## SLM2 Phosphatidylinositol 4,5-bisphosphate-binding protein SLM2, Saccharomyces cerevisiae [P53955]

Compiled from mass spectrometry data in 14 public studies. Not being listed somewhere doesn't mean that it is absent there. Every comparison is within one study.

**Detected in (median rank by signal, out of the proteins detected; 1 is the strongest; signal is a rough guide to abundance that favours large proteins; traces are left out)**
- cultured cells  rank 2400 of 3900 (6 studies, 530 to 3100)

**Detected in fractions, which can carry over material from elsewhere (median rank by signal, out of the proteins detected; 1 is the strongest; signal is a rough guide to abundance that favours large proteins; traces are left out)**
- cultured cells, mitochondria  rank 1000 of 4100 (1 study)

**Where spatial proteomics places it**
- plasma membrane  yeast cells

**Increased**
- nitrogen limitation (C/N 30) vs carbon limitation — Saccharomyces cerevisiae chemostat cultures at dilution rate 0.2 per hour — 1.5-fold (n=2)
- nitrogen limitation (C/N 50) vs carbon limitation — Saccharomyces cerevisiae chemostat cultures at dilution rate 0.2 per hour — 1.7-fold (n=2)
- 2 ug/ml tunicamycin (3 h) vs untreated — whole-cell homogenate of Saccharomyces cerevisiae (strain SSY122) cells grown in SCD medium — quantified only in tunicamycin (n=3)
- oleate vs glucose as carbon source — whole cells of Saccharomyces cerevisiae strain BY4741 — 2.2-fold (n=4)

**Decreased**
- spe1 deletion vs wild type, both under 6 h nitrogen starvation — Saccharomyces cerevisiae BY4741 yeast cells — quantified only in wild type (n=4)
- 37 °C vs 23 °C in wild type — mitochondria isolated from Saccharomyces cerevisiae YPH499 cells — 1.7-fold (n=4)

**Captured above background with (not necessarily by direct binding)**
- HA-PUB1 WT pull-down vs background control pull-down — anti-HA pull-downs from Saccharomyces cerevisiae cell lysates — 13-fold (n=5)
- His-Hsc82 pull-down vs untagged strain pull-down — cobalt-affinity pull-downs from UV-irradiated Saccharomyces cerevisiae W303 cells — 2.2-fold (n=3)

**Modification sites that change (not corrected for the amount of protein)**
- S135 and/or S138 phosphorylation (P53955): starvation vs exponential growth — Saccharomyces cerevisiae BY4741 cells — 7.6-fold lower (n=2)
- S138 phosphorylation (P53955): nitrogen starvation vs exponential growth, wild type — Saccharomyces cerevisiae wild-type cells grown in synthetic dextrose complete medium — 1.6-fold higher (n=6)
- S47 phosphorylation (P53955): nitrogen starvation vs exponential growth, wild type — Saccharomyces cerevisiae wild-type cells grown in synthetic dextrose complete medium — 1.8-fold higher (n=6)
- S604 phosphorylation (P53955): starvation vs exponential growth — Saccharomyces cerevisiae BY4741 cells — 3-fold lower (n=2)
- S653 phosphorylation (P53955): starvation vs exponential growth — Saccharomyces cerevisiae BY4741 cells — 3.1-fold lower (n=2)
- T588 phosphorylation (P53955): 8 days of starvation vs exponential growth, both untreated — Saccharomyces cerevisiae cells grown in SD medium — 4.7-fold lower (n=3)
- T588 phosphorylation (P53955): heat shock vs exponential growth, both untreated — Saccharomyces cerevisiae cells grown in SD medium — 2.6-fold lower (n=3)
- T588 phosphorylation (P53955): nitrogen starvation vs exponential growth, wild type — Saccharomyces cerevisiae wild-type cells grown in synthetic dextrose complete medium — 2.2-fold higher (n=6)
- T592 phosphorylation (P53955): starvation vs exponential growth — Saccharomyces cerevisiae BY4741 cells — 1.8-fold lower (n=2)
- T621 phosphorylation (P53955): nitrogen starvation vs exponential growth, wild type — Saccharomyces cerevisiae wild-type cells grown in synthetic dextrose complete medium — 1.7-fold lower (n=6)